## Homo sapiens IGF2R Cation-independent mannose-6-phosphate receptor (entries 1 to 294 of 1176)

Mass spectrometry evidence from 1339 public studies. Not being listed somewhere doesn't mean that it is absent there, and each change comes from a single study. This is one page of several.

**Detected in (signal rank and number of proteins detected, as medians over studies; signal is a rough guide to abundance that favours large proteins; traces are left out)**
RD cells (Homo sapiens with Enterovirus A71); no. 22 of 2600 (1 study)
NCI-H929 cells; no. 51 of 8500 (1 study)
pleura; no. 68 of 5500 (1 study)
GSC456 glioblastoma stem cells; no. 95 of 7000 (1 study)
astrocytes (Homo sapiens with Human immunodeficiency virus 1 with Severe acute respiratory syndrome coronavirus 2); no. 85 of 5600 (1 study)
pericytes (Homo sapiens with Human immunodeficiency virus 1 with Severe acute respiratory syndrome coronavirus 2); no. 93 of 6500 (1 study)
pericytes (Homo sapiens with Severe acute respiratory syndrome coronavirus 2); no. 97 of 6500 (1 study)
MRC-5 cells (Homo sapiens with Simian adenovirus Y25 with Severe acute respiratory syndrome coronavirus 2); no. 95 of 5900 (1 study)
HCCLM3 cells; no. 95 of 5800 (1 study)
giant cell tumor of bone cells; no. 100 of 7000 (1 study)
astrocytes (Homo sapiens with Severe acute respiratory syndrome coronavirus 2); no. 100 of 5600 (1 study)
SF188 cells; no. 80 of 2800 (1 study)
iPSC-derived cardioids; no. 110 of 4600 (1 study)
proximal tubular epithelial cells; no. 130 of 6400 (1 study)
fibroblasts (Homo sapiens with Human betaherpesvirus 5); no. 140 of 6900 (1 study)
renal proximal tubular epithelial cells (Homo sapiens with BK polyomavirus); no. 140 of 7500 (1 study)
renal proximal tubular epithelial cells; no. 150 of 7500 (1 study)
LM2 cells; no. 150 of 7400 (1 study)
cervical squamous cell carcinoma cells; no. 140 of 6300 (1 study)
embryoid bodies; no. 160 of 7200 (1 study)
K029A cells; no. 160 of 6600 (1 study)
HBLAK cells; no. 97 of 2400 (1 study)
Hep3B2.1-7 cells; no. 160 of 6600 (1 study)
RH36 cells; no. 140 of 4300 (1 study)
N/TERT-1 keratinocytes; no. 170 of 6900 (1 study)
midbrain organoids; no. 180 of 6300 (1 study)
fibroblasts (Homo sapiens with Murine respirovirus); no. 190 of 7300 (1 study)
pericytes; no. 190 of 6500 (1 study)
1411H cells; no. 110 of 2100 (1 study)
1BR3-hTERT cells; no. 210 of 7400 (1 study)
urothelial cells; no. 210 of 7500 (1 study)
3D bone model; no. 140 of 3300 (1 study)
kidney tubular epithelial cells; no. 240 of 9200 (1 study)
urothelial cells (Homo sapiens with BK polyomavirus); no. 220 of 7500 (1 study)
SNU-423 cells; no. 220 of 6600 (1 study)
myospheres; no. 140 of 2500 (1 study)
KMS-34 cells; no. 190 of 4700 (1 study)
iPSC-derived neural cells; no. 260 of 8300 (1 study)
hepatocyte-like cells; no. 170 of 3300 (1 study)
Ewing sarcoma cells; no. 270 of 7300 (1 study)
DKFZ-BT66 cells; no. 240 of 5700 (1 study)
hTERT RPE-1 cells; no. 280 of 7100 (3 studies, 120 to 1300)
lentoid bodies; no. 310 of 8700 (1 study)
D283 Med cells; no. 330 of 9600 (1 study)
HSMM-C3 cells; no. 220 of 4100 (1 study)
pancreatic duct-like organoids; no. 240 of 5200 (2 studies, 150 to 330)
iPSC-derived astrocytes (Homo sapiens with JC polyomavirus); no. 300 of 7600 (1 study)
mesangial cells; no. 280 of 6800 (1 study)
SK-MEL-28 cells; no. 300 of 7000 (2 studies, 160 to 430)
THP-1 macrophages (Homo sapiens with Vaccinia virus); no. 310 of 7200 (1 study)
osteoblasts; no. 310 of 7100 (1 study)
MCF7 and T47D cells; no. 320 of 7400 (1 study)
A549-hACE2 cells; no. 310 of 6700 (1 study)
Patu-T cells; no. 200 of 2800 (1 study)
iPSC-derived myoblasts; no. 290 of 5700 (1 study)
NCI-H1568 cells; no. 330 of 7200 (1 study)
MEL202 R625G-DEG cells; no. 350 of 7900 (1 study)
HFFF-TERT fibroblasts (Homo sapiens with Human betaherpesvirus 5); no. 330 of 7000 (2 studies, 210 to 440)
UPMM3 cells; no. 230 of 3200 (1 study)
prostate tumor orthograft (Homo sapiens with Mus musculus); no. 220 of 3000 (1 study)
A549-hACE2 cells (Homo sapiens with Severe acute respiratory syndrome coronavirus 2); no. 340 of 6700 (1 study)
RC-K8 cells; no. 370 of 7800 (1 study)
SU.86.86 cells; no. 380 of 7900 (1 study)
macrophages; no. 270 of 3600 (2 studies, 99 to 430)
WM239A cells; no. 380 of 7200 (1 study)
fibroblasts (Homo sapiens with human cytomegalovirus); no. 370 of 6600 (1 study)
HK-2 cells (Homo sapiens with Severe acute respiratory syndrome coronavirus 2); no. 300 of 4300 (1 study)
HLE-B3 cells; no. 330 of 4600 (1 study)
valve interstitial cells; no. 420 of 7600 (1 study)
KBM-7 cells; no. 430 of 7500 (1 study)
iPSC-derived neuronal cells; no. 440 of 7600 (1 study)
U251 cells; no. 370 of 5400 (3 studies, 350 to 1500)
SNU-C5 cells (Homo sapiens with Escherichia coli); no. 480 of 9100 (1 study)
stem cell-derived cerebral organoids; no. 380 of 5600 (1 study)
HFFF2 cells; no. 420 of 6700 (1 study)
KARPAS-45 cells; no. 300 of 3400 (1 study)
LS180 cells; no. 540 of 11000 (1 study)
placenta barrier model; no. 440 of 7000 (1 study)
MDA-MB-231-LM2 cells; no. 390 of 5600 (1 study)
SNU-C5 cells; no. 470 of 8000 (1 study)
SGBS preadipocytes; no. 270 of 2600 (1 study)
astrocytes; no. 340 of 4000 (3 studies, 150 to 480)
MM6 cells; no. 410 of 5900 (1 study)
SW1710 cells; no. 270 of 2500 (1 study)
HFFF-TERT fibroblasts (Homo sapiens with Vaccinia virus); no. 450 of 6900 (2 studies, 280 to 620)
hepatic progenitor cells; no. 320 of 3400 (1 study)
HFFF-TERT fibroblasts; no. 460 of 6900 (2 studies, 300 to 620)
UPMM2 cells; no. 300 of 3000 (1 study)
bone marrow stromal stem cells; no. 340 of 3700 (1 study)
low-grade serous ovarian cancer cells; no. 320 of 3400 (1 study)
GAMG cells; no. 470 of 7000 (2 studies, 430 to 510)
bladder cancer cell lines; no. 400 of 4900 (1 study)
92-1 cells; no. 310 of 2900 (1 study)
osteosarcoma cells; no. 480 of 7100 (1 study)
SK-N-SH cells (Homo sapiens with Severe acute respiratory syndrome coronavirus 2); no. 390 of 4600 (1 study)
HFFF2 cells (Homo sapiens with Human betaherpesvirus 5); no. 480 of 6800 (1 study)
ovarian clear cell carcinoma cells; no. 460 of 6100 (1 study)
KYSE-270 cells; no. 540 of 8300 (1 study)
OCI-Ly1 cells; no. 530 of 7900 (1 study)
retinal pigment epithelium; no. 500 of 7100 (1 study)
LNCaP cells; no. 420 of 5000 (8 studies, middle half 280 to 700)
induced hepatocytes; no. 460 of 5900 (1 study)
aortic smooth muscle cells; no. 440 of 5300 (1 study)
A-498 cells; no. 440 of 5300 (2 studies, 160 to 720)
CHME3 cells; no. 370 of 3800 (1 study)
EOL-1 cells; no. 470 of 5900 (1 study)
COR-L24 cells; no. 570 of 8500 (1 study)
IMR-32 cells; no. 360 of 3200 (1 study)
U1 cells (Homo sapiens with Human immunodeficiency virus 1); no. 520 of 6400 (1 study)
A673 cells; no. 510 of 5900 (2 studies, 360 to 660)
iPSC-derived retinal pigment epithelium; no. 580 of 7600 (1 study)
BT-549 cells; no. 510 of 5900 (4 studies, 99 to 1300)
pancreatic stellate cells; no. 440 of 4200 (1 study)
UPMD2 cells; no. 380 of 3200 (1 study)
cholangiocytes; no. 590 of 7500 (1 study)
MDA-MB-435 cells; no. 310 of 2000 (1 study)
CHP-212 cells; no. 300 of 1900 (1 study)
H4 cells; no. 490 of 5100 (1 study)
1321N1 cells; no. 710 of 11000 (1 study)
A549 cells (Homo sapiens with Simian adenovirus Y25 with Severe acute respiratory syndrome coronavirus 2); no. 550 of 6400 (1 study)
tumor; no. 550 of 6200 (1 study)
JJN-3 cells; no. 650 of 8400 (1 study)
TIG-3 cells; no. 580 of 6700 (1 study)
Ewing sarcoma xenograft tumors (Homo sapiens with Mus musculus); no. 530 of 5600 (1 study)
BT12 cells; no. 350 of 2400 (1 study)
low-grade serous ovarian carcinoma cell lines; no. 530 of 5500 (1 study)
MO3.13 cells; no. 350 of 2400 (2 studies, 270 to 440)
SCC13 cells; no. 480 of 4400 (1 study)
NALM-6 cells; no. 650 of 8100 (1 study)
Mono-Mac-6 cells; no. 570 of 6000 (1 study)
mesenchymal stem cells; no. 510 of 4800 (4 studies, 260 to 1300)
HPNE cells; no. 530 of 4900 (1 study)
DKFZ-BT40 cells; no. 570 of 5600 (1 study)
stem cell-derived cardiomyocyte aggregates; no. 480 of 4000 (1 study)
luminal progenitor cells; no. 590 of 5800 (1 study)
synovial membrane; no. 640 of 7000 (1 study)
PL-21 cells; no. 600 of 5700 (1 study)
BJ-5ta cells; no. 630 of 6400 (1 study)
451Lu cells; no. 500 of 4000 (1 study)
SKM-1 cells; no. 610 of 6000 (1 study)
SK-MEL-239 cells; no. 550 of 4700 (1 study)
U-87 MG cells; no. 590 of 5200 (4 studies, 340 to 1300)
cultured breast cell line; no. 690 of 6900 (1 study)
semen; no. 220 of 720 (1 study)
hepatic stellate cells; no. 670 of 6400 (1 study)
Huh7 cells (Homo sapiens with SARS coronavirus); no. 680 of 6500 (1 study)
iPSC-derived cardiac cells; no. 720 of 6800 (1 study)
pancreatic β-like cell spheroids; no. 420 of 2400 (1 study)
cultured cancer cells; no. 800 of 8300 (1 study)
U937 cells; no. 640 of 5400 (6 studies, 500 to 920)
embryonic stem cells; no. 750 of 7100 (6 studies, 180 to 2100)
THP-1 cells (Homo sapiens with Semliki Forest virus); no. 620 of 4900 (1 study)
HEK293T cells (Homo sapiens with Human immunodeficiency virus 2); no. 260 of 810 (1 study)
MD55A3 cells; no. 790 of 7700 (1 study)
endothelial cells; no. 590 of 4300 (1 study)
pancreatic neuroendocrine neoplasm; no. 750 of 7000 (1 study)
MOLM-13 cells; no. 690 of 5800 (3 studies, 490 to 1900)
MDA-MB-468 cells; no. 720 of 6200 (4 studies, 580 to 1000)
kidney tubulointerstitium; no. 760 of 6800 (1 study)
RPTEC/TERT1 cells; no. 530 of 3300 (2 studies, 480 to 590)
Huh7 cells (Homo sapiens with MERS coronavirus); no. 770 of 6900 (1 study)
skeletal muscle fibers; no. 460 of 2400 (3 studies, 440 to 1200)
fibroblasts; no. 720 of 5700 (6 studies, 200 to 1900)
LNCaP AI cells; no. 780 of 6700 (1 study)
HEK293T cells (Homo sapiens with Human immunodeficiency virus 1); no. 280 of 890 (1 study)
HepG2 cells; no. 730 of 5800 (21 studies, middle half 330 to 1000)
ARPE-19 cells; no. 780 of 6600 (2 studies, 200 to 1300)
ACHN cells; no. 560 of 3400 (1 study)
Caco-2 cells; no. 680 of 4900 (6 studies, 440 to 2000)
ALL-SIL cells; no. 560 of 3300 (1 study)
NB4 cells; no. 680 of 4900 (2 studies, 610 to 750)
WaGa cells (Homo sapiens with Merkel cell polyomavirus); no. 630 of 4200 (1 study)
BT-20 cells; no. 880 of 8100 (1 study)
HFFF-TERT fibroblasts (Homo sapiens with human cytomegalovirus); no. 750 of 5800 (1 study)
gastric cancer cell lines; no. 860 of 7500 (1 study)
iPS cells; no. 580 of 3400 (5 studies, 370 to 2100)
liver sinusoidal endothelial cells; no. 830 of 6800 (1 study)
HPB-ALL cells; no. 570 of 3200 (1 study)
ABC-1 cells; no. 580 of 3300 (1 study)
cancer-associated fibroblasts; no. 830 of 6700 (2 studies, 260 to 1400)
293T cells; no. 740 of 5400 (2 studies, 550 to 930)
CD4+CCR6+ T cells; no. 710 of 5000 (1 study)
SUP-T1 cells; no. 560 of 3100 (1 study)
HL-60 cells; no. 740 of 5400 (5 studies, 260 to 2100)
THP-1 cells; no. 690 of 4600 (18 studies, middle half 520 to 1000)
hESC-derived organoids; no. 860 of 7200 (1 study)
TT cells; no. 920 of 8100 (1 study)
monocyte-derived macrophages; no. 600 of 3400 (11 studies, middle half 550 to 1100)
tumor pericytes; no. 770 of 5600 (1 study)
Tig120 fibroblasts; no. 600 of 3500 (1 study)
SaOS-2 cells; no. 760 of 5400 (2 studies, 450 to 1100)
PeTa cells; no. 630 of 3700 (1 study)
iPSC-derived astrocytes; no. 860 of 6800 (4 studies, 280 to 1400)
bone marrow mesenchymal stem cells; no. 770 of 5500 (2 studies, 340 to 1200)
iris; no. 560 of 2800 (1 study)
T-ALL cells; no. 740 of 4800 (2 studies, 710 to 760)
Huh7 cells; no. 900 of 7200 (11 studies, middle half 610 to 1600)
293T cells (Homo sapiens with Severe acute respiratory syndrome coronavirus 2); no. 930 of 7600 (1 study)
RD cells; no. 950 of 7700 (2 studies, 240 to 1700)
OPM-2 cells; no. 970 of 8100 (1 study)
BT40 cells; no. 740 of 4600 (1 study)
SIG-M5 cells; no. 830 of 5800 (1 study)
H9 embryonic stem cells; no. 740 of 4600 (1 study)
UM-UC-3 cells; no. 700 of 4100 (2 studies, 430 to 980)
tumor-associated macrophages; no. 750 of 4700 (2 studies, 380 to 1100)
Calu-3 cells (Homo sapiens with Severe acute respiratory syndrome coronavirus 2); no. 950 of 7400 (3 studies, 690 to 1700)
BJ fibroblasts; no. 560 of 2500 (1 study)
C3A cells; no. 660 of 3400 (1 study)
OCI-AML2 cells; no. 810 of 5200 (2 studies, 730 to 900)
Panc-1 cells; no. 820 of 5300 (9 studies, middle half 260 to 1000)
RS4;11 cells; no. 860 of 5800 (1 study)
PLB-985 cells; no. 880 of 5900 (1 study)
differentiated neural progenitor cells; no. 880 of 5900 (1 study)
colon organoids; no. 850 of 5400 (2 studies, 280 to 1400)
cancer cell lines; no. 960 of 6900 (2 studies, 890 to 1000)
iPSC-derived midbrain progenitor cells; no. 950 of 6700 (1 study)
soleus muscle; no. 800 of 4700 (2 studies, 770 to 830)
blood neutrophils; no. 690 of 3500 (10 studies, middle half 500 to 900)
CHLA-266 cells; no. 620 of 2700 (1 study)
induced neurons; no. 900 of 5900 (5 studies, 800 to 1700)
MKL-1 cells (Homo sapiens with Merkel cell polyomavirus); no. 740 of 3900 (1 study)
testis; no. 900 of 5700 (1 study)
SK-OV-3 cells; no. 750 of 3900 (5 studies, 690 to 1300)
liver spheroids; no. 920 of 5900 (1 study)
NCI-H660 cells; no. 1200 of 9500 (1 study)
SKOV3-IP1 cells; no. 960 of 6300 (1 study)
cardiac endothelial cells; no. 1100 of 8400 (1 study)
Ishikawa cells; no. 890 of 5400 (2 studies, 480 to 1300)
WPMY-1 cells; no. 670 of 3100 (1 study)
induced pluripotent stem cells; no. 1000 of 7000 (20 studies, middle half 840 to 1200)
T2 cells; no. 840 of 4700 (1 study)
granulosa cells; no. 770 of 4000 (4 studies, 580 to 1300)
CCRF-CEM cells; no. 740 of 3600 (1 study)
HSB-2 cells; no. 710 of 3300 (1 study)
cultured adipocytes; no. 950 of 6000 (1 study)
brainstem organoids; no. 680 of 3000 (1 study)
NB1 cells; no. 1100 of 8300 (2 studies, 180 to 2100)
MRC-5 cells; no. 860 of 4700 (2 studies, 85 to 1600)
neural stem cells; no. 1200 of 8400 (2 studies, 1100 to 1200)
OECM-1 cells; no. 1000 of 6700 (1 study)
SD-1 cells; no. 970 of 5700 (1 study)
trophectoderm stem cells; no. 700 of 3000 (1 study)
peripheral blood AML blasts; no. 960 of 5500 (1 study)
foreskin fibroblasts; no. 700 of 3000 (3 studies, 110 to 1500)
HepAD38 cells; no. 860 of 4400 (1 study)
podocytes; no. 670 of 2700 (2 studies, 270 to 1100)
head and neck squamous cell carcinoma tumor; no. 1300 of 9200 (1 study)
bronchial epithelial cells (Homo sapiens with Severe acute respiratory syndrome coronavirus 2); no. 970 of 5400 (1 study)
N/TERT keratinocytes; no. 910 of 4700 (1 study)
MIA PaCa-2 cells; no. 990 of 5600 (10 studies, middle half 700 to 1700)
Jurkat cells; no. 1000 of 5900 (18 studies, middle half 680 to 1400)
ovarian carcinoma; no. 880 of 4400 (1 study)
peripheral blood mononuclear cells; no. 1000 of 6100 (4 studies, 650 to 3500)
SW480 and SW620 cells; no. 810 of 3700 (1 study)
A549 cells; no. 1100 of 6300 (26 studies, middle half 830 to 1900)
H1299 cells; no. 1200 of 7300 (3 studies, 640 to 1900)
low-density neutrophils; no. 770 of 3200 (1 study)
SiHa cells (Homo sapiens with Human papillomavirus type 16); no. 850 of 3900 (1 study)
skeletal muscle myotubes; no. 790 of 3400 (2 studies, 250 to 1300)
VM-Cub-1 cells; no. 670 of 2400 (1 study)
SW480 cells; no. 1100 of 6700 (8 studies, middle half 720 to 1800)
peripheral blood leukemia cells; no. 1000 of 5600 (3 studies, 970 to 1500)
mammary xenograft tumor (Homo sapiens with Mus musculus); no. 1200 of 8100 (1 study)
AC16 cells (Homo sapiens with Severe acute respiratory syndrome coronavirus 2); no. 910 of 4400 (1 study)
bronchial epithelial cells (Homo sapiens with Severe acute respiratory syndrome-related coronavirus); no. 1000 of 5400 (1 study)
PEER cells; no. 800 of 3400 (1 study)
U2OS cells; no. 960 of 4800 (20 studies, middle half 580 to 1600)
LM3 cells; no. 1000 of 5300 (1 study)
3D intestinal model; no. 460 of 1100 (1 study)
cerebral organoids; no. 1100 of 5700 (8 studies, middle half 860 to 1500)
SK-N-BE(2) cells (Homo sapiens with Human alphaherpesvirus 3); no. 1000 of 5600 (1 study)
neuroblastoma cells; no. 870 of 3800 (1 study)
gingival fibroblasts (Homo sapiens with Human alphaherpesvirus 1); no. 1000 of 5200 (1 study)
LN-229 cells; no. 750 of 2900 (1 study)
trophoblast stem cells; no. 1000 of 5200 (2 studies, 490 to 1500)
BxPC-3 cells; no. 820 of 3400 (2 studies)
Calu-3 cells; no. 1200 of 7400 (2 studies, 570 to 1900)
OCI-AML3 cells; no. 930 of 4300 (3 studies, 680 to 1900)
HFF-1 cells (Homo sapiens with Human betaherpesvirus 5); no. 1000 of 5100 (1 study)
HFE145 cells; no. 690 of 2400 (1 study)
myotubes; no. 720 of 2500 (3 studies, 690 to 1800)
Hs 578T cells; no. 1100 of 5600 (2 studies, 430 to 1700)
aortic endothelial cells; no. 1100 of 6100 (2 studies, 810 to 1400)
glioma stem cells; no. 1200 of 7000 (3 studies, 990 to 1800)
breast; no. 1100 of 5900 (3 studies, 920 to 2300)
DAOY cells; no. 1100 of 5900 (2 studies, 560 to 1700)
UMRC-2 cells; no. 710 of 2400 (1 study)
HCT116 cells; no. 1100 of 5700 (29 studies, middle half 600 to 1600)
iPSC-derived podocytes; no. 850 of 3400 (1 study)
blood outgrowth endothelial cells; no. 1300 of 8300 (1 study)
QBI-293 cells; no. 1200 of 7000 (1 study)
SW1990 cells; no. 1200 of 7000 (1 study)
SH-SY5Y cells; no. 1300 of 7300 (14 studies, middle half 480 to 1600)
choroid plexus organoids; no. 1200 of 6300 (1 study)